ST 29:2;O

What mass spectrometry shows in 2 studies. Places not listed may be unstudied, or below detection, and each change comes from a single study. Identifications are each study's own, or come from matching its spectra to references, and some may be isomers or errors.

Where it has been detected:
  whole body (Haemonchus contortus)  1 study
  intestinal lumen (Homo sapiens)  1 study
  stool (Homo sapiens)  1 study